# Os08g0500300 – Probable protein phosphatase 2C 66, Oryza sativa [Q6ZKL8]

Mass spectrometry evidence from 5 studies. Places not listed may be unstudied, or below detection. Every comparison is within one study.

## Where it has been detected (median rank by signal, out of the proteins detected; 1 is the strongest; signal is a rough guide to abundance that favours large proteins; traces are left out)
leaf | #1900 of 2900 (3 studies, 920 to 5200)

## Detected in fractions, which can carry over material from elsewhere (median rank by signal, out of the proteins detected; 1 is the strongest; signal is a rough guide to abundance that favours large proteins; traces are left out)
leaf sheath, plasma membrane | #380 of 1900 (1 study)
leaf, plasma membrane | #530 of 2000 (1 study)
shoot, extracellular vesicles | #890 of 3900 (1 study)
shoot, extracellular vesicles (Oryza sativa with Rhizoctonia solani) | #990 of 3300 (1 study)